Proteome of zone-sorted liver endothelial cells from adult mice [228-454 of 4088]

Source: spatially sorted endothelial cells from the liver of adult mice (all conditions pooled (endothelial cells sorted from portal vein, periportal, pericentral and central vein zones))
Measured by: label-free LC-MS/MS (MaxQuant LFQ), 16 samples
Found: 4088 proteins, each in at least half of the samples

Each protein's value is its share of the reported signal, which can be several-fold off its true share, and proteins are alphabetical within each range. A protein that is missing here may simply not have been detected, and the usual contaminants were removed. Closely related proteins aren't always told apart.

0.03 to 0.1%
Acadl Long-chain specific acyl-CoA dehydrogenase, mitochondrial
Acat1 Acetyl-CoA acetyltransferase, mitochondrial
Aco1 Cytoplasmic aconitate hydratase
Acsf2 Medium-chain acyl-CoA ligase ACSF2, mitochondrial
Actb Actin, cytoplasmic 1
Actr1a Alpha-centractin
Actr2 Actin-related protein 2
Adam23 Disintegrin and metalloproteinase domain-containing protein 23
Akap12 A-kinase anchor protein 12
Aldh9a1 4-trimethylaminobutyraldehyde dehydrogenase
Ankfy1 Rabankyrin-5
Anxa3 Annexin A3
Anxa7 Annexin A7
Api5 Apoptosis inhibitor 5
Aqp1 Aquaporin-1
Arcn1 Coatomer subunit delta
Arf1 ADP-ribosylation factor 1
Arhgap45 Rho GTPase-activating protein 45
Arhgdib Rho GDP-dissociation inhibitor 2
Arhgef1 Rho guanine nucleotide exchange factor 1
Arhgef7 Rho guanine nucleotide exchange factor 7
Arpc1b Actin-related protein 2/3 complex subunit 1B
Atl3 Atlastin-3
Atp2a2 Sarcoplasmic/endoplasmic reticulum calcium ATPase 2
Atp6v1b2 V-type proton ATPase subunit B, brain isoform
Blmh Bleomycin hydrolase
C3 Complement C3
Calm3/Calm2/Calm1/… Calmodulin-3
Capn1 Calpain-1 catalytic subunit
Capza2 F-actin-capping protein subunit alpha-2
Capzb F-actin-capping protein subunit beta
Cct3 T-complex protein 1 subunit gamma
Cct4 T-complex protein 1 subunit delta
Cct5 T-complex protein 1 subunit epsilon
Cct7 T-complex protein 1 subunit eta
Cct8 T-complex protein 1 subunit theta
Cdc42 Cell division control protein 42 homolog
Cdc42bpb Serine/threonine-protein kinase MRCK beta
Ces2g Carboxylic ester hydrolase
Clic1 Chloride intracellular channel protein 1
Clic4 Chloride intracellular channel protein 4
Cmpk2 UMP-CMP kinase 2, mitochondrial
Cndp2 Cytosolic non-specific dipeptidase
Copb2 Coatomer subunit beta'
Coro1b Coronin-1B
Coro7 Coronin-7
Cotl1 Coactosin-like protein
Cpne1 Copine-1
Cpne2 Copine-2
Creg1 Protein CREG1
Crip2 Cysteine-rich protein 2
Cs Citrate synthase, mitochondrial
Cse1l Exportin-2
Ctnnb1 Catenin beta-1
Ctsb Cathepsin B
Ctsd Cathepsin D
Ctsz Cathepsin Z
Cttn Src substrate cortactin
Cyb5r3 NADH-cytochrome b5 reductase 3
Dars1 Aspartate--tRNA ligase, cytoplasmic
Dctn1 Dynactin subunit 1
Dctn2 Dynactin subunit 2
Ddah2 Putative hydrolase DDAH2
Ddb1 DNA damage-binding protein 1
Ddx3x/D1Pas1 ATP-dependent RNA helicase DDX3X
Dld Dihydrolipoyl dehydrogenase, mitochondrial
Dnajc13 DnaJ heat shock protein family (Hsp40) member C13
Dusp3 Dual specificity protein phosphatase 3
Eftud2 116 kDa U5 small nuclear ribonucleoprotein component
Ehd1 EH domain-containing protein 1
Eif2s3x Eukaryotic translation initiation factor 2 subunit 3, X-linked
Eif3a Eukaryotic translation initiation factor 3 subunit A
Eif4a1 Eukaryotic initiation factor 4A-I
Enpep Glutamyl aminopeptidase
Eprs1 Bifunctional glutamate/proline--tRNA ligase
Eps15 Epidermal growth factor receptor substrate 15
Eps15l1 Epidermal growth factor receptor substrate 15-like 1
Erap1 Endoplasmic reticulum aminopeptidase 1
Esyt1 Extended synaptotagmin-1
Esyt2 Extended synaptotagmin-2
Exoc3l2 Exocyst complex component 3-like 2
Fabp5 Fatty acid-binding protein 5
Fcgrt IgG receptor FcRn large subunit p51
Fkbp15 FK506-binding protein 15
Fmo1 Flavin-containing monooxygenase 1
Fus RNA-binding protein FUS
Gbp2 Guanylate-binding protein 2
Gbp9 Guanylate-binding protein 9
Gcn1 Stalled ribosome sensor GCN1
Gdi1 Rab GDP dissociation inhibitor alpha
Glb1 Beta-galactosidase
Glg1 Golgi apparatus protein 1
Glul Glutamine synthetase
Gm20425
H1-4 Histone H1.4
H2-D1/H2-L H-2 class I histocompatibility antigen, D-B alpha chain
H2-K1 H-2 class I histocompatibility antigen, K-B alpha chain
H4c1 Histone H4
Hadhb Trifunctional enzyme subunit beta, mitochondrial
Hdlbp Vigilin
Hexa Beta-hexosaminidase subunit alpha
Hexb Beta-hexosaminidase subunit beta
Hnrnpa0 Heterogeneous nuclear ribonucleoprotein A0
Hnrnpc Heterogeneous nuclear ribonucleoproteins C1/C2
Hnrnpf Heterogeneous nuclear ribonucleoprotein F
Hnrnpul2 Heterogeneous nuclear ribonucleoprotein U-like protein 2
Hp1bp3 Heterochromatin protein 1-binding protein 3
Hsp90aa1 Heat shock protein HSP 90-alpha
Hspa12a Heat shock 70 kDa protein 12A
Hspa9 Stress-70 protein, mitochondrial
Ilk Scaffold protein ILK
Immt MICOS complex subunit Mic60
Iqgap2 Ras GTPase-activating-like protein IQGAP2
Itga1 Integrin alpha-1
Itsn1 Intersectin-1
Khsrp Far upstream element-binding protein 2
Kif5b Kinesin-1 heavy chain
Lasp1 LIM and SH3 domain protein 1
Lbr Delta(14)-sterol reductase LBR
Lcp1 Plastin-2
Lipa Lysosomal acid lipase/cholesteryl ester hydrolase
Lmnb2 Lamin-B2
Lpp Lipoma-preferred partner homolog
Manba Beta-mannosidase
Mapk3 Mitogen-activated protein kinase 3
Matr3 Matrin-3
Mcam Cell surface glycoprotein MUC18
Mdh1 Malate dehydrogenase, cytoplasmic
Me2 NAD-dependent malic enzyme, mitochondrial
Mpp1 55 kDa erythrocyte membrane protein
Msr1 Macrophage scavenger receptor types I and II
Myo18a Unconventional myosin-XVIIIa
Myo6 Unconventional myosin-VI
Naga Alpha-N-acetylgalactosaminidase
Nckap1 Nck-associated protein 1
Ndrg1 Protein NDRG1
Ndufs1 NADH-ubiquinone oxidoreductase 75 kDa subunit, mitochondrial
Nherf1 Na(+)/H(+) exchange regulatory cofactor NHE-RF1
Nherf2 Na(+)/H(+) exchange regulatory cofactor NHE-RF2
Nono Non-POU domain-containing octamer-binding protein
Nos3 Nitric oxide synthase 3
Npr1 Atrial natriuretic peptide receptor 1
Nsf Vesicle-fusing ATPase
Numb Protein numb homolog
Pak2 Serine/threonine-protein kinase PAK 2
Pdlim1 PDZ and LIM domain protein 1
Pecam1 Platelet endothelial cell adhesion molecule
Pfkl ATP-dependent 6-phosphofructokinase, liver type
Pgam1 Phosphoglycerate mutase 1
Pml Protein PML
Podxl Podocalyxin
Ppp1ca Serine/threonine-protein phosphatase PP1-alpha catalytic subunit
Prcp Lysosomal Pro-X carboxypeptidase
Prdx2 Peroxiredoxin-2
Prdx4 Peroxiredoxin-4
Prkacb cAMP-dependent protein kinase catalytic subunit beta
Prpf19 Pre-mRNA-processing factor 19
Prpf8 Pre-mRNA-processing-splicing factor 8
Psmd1 26S proteasome non-ATPase regulatory subunit 1
Psmd2 26S proteasome non-ATPase regulatory subunit 2
Psme1 Proteasome activator complex subunit 1
Ptk2 Focal adhesion kinase 1
Pxn Paxillin
Rab14 Ras-related protein Rab-14
Rac1/Rac3 Ras-related C3 botulinum toxin substrate 1
Rack1 Small ribosomal subunit protein RACK1
Ran GTP-binding nuclear protein Ran
Rdx Radixin
Rhoa Transforming protein RhoA
Rigi Antiviral innate immune response receptor RIG-I
Rnf213 E3 ubiquitin-protein ligase RNF213
Rpl3 Large ribosomal subunit protein uL3
Rpl5 Large ribosomal subunit protein uL18
Rpl7a Large ribosomal subunit protein eL8
Rplp0 Large ribosomal subunit protein uL10
Rpn2 Dolichyl-diphosphooligosaccharide--protein glycosyltransferase subunit 2
Rps2 Small ribosomal subunit protein uS5
Rps3 Small ribosomal subunit protein uS3
Rps3a Small ribosomal subunit protein eS1
Rps4x Small ribosomal subunit protein eS4
Rps8 Small ribosomal subunit protein eS8
Sacm1l Phosphatidylinositol-3-phosphatase SAC1
Scarb2 Lysosome membrane protein 2
Sdha Succinate dehydrogenase [ubiquinone] flavoprotein subunit, mitochondrial
Serpina1d Alpha-1-antitrypsin 1-4
Serpina3k Serine protease inhibitor A3K
Sf3b1 Splicing factor 3B subunit 1
Sf3b3 Splicing factor 3B subunit 3
Slc25a12 Electrogenic aspartate/glutamate antiporter SLC25A12, mitochondrial
Slc3a2 Amino acid transporter heavy chain SLC3A2
Slk STE20-like serine/threonine-protein kinase
Smap2 Stromal membrane-associated protein 2
Smc1a Structural maintenance of chromosomes protein 1A
Snd1 Staphylococcal nuclease domain-containing protein 1
Snx1 Sorting nexin-1
Snx3 Sorting nexin-3
Snx6 Sorting nexin-6
Snx9 Sorting nexin-9
Sod1 Superoxide dismutase [Cu-Zn]
Sorbs3 Vinexin
Spag9 C-Jun-amino-terminal kinase-interacting protein 4
Ssb Lupus La protein homolog
Stat1 Signal transducer and activator of transcription 1
Stip1 Stress-induced-phosphoprotein 1
Stx12 Syntaxin-12
Stxbp1 Syntaxin-binding protein 1
Syncrip Heterogeneous nuclear ribonucleoprotein Q
Taldo1 Transaldolase
Tardbp TAR DNA-binding protein 43
Tcp1 T-complex protein 1 subunit alpha
Tmpo Lamina-associated polypeptide 2, isoforms alpha/zeta
Tns2 Tensin-2
Tns3 Tensin-3
Tpi1 Triosephosphate isomerase
Tpm4 Tropomyosin alpha-4 chain
Tpr Nucleoprotein TPR
Trim28 Transcription intermediary factor 1-beta
Uap1l1 UDP-N-acetylhexosamine pyrophosphorylase-like protein 1
Uqcrc1 Cytochrome b-c1 complex subunit 1, mitochondrial
Usp5 Ubiquitin carboxyl-terminal hydrolase 5
Utrn Utrophin
Vars1 Valine--tRNA ligase
Vdac1 Non-selective voltage-gated ion channel VDAC1
Vdac2 Non-selective voltage-gated ion channel VDAC2
Vps13c Intermembrane lipid transfer protein VPS13C
Xpnpep1 Xaa-Pro aminopeptidase 1
Xpo1 Exportin-1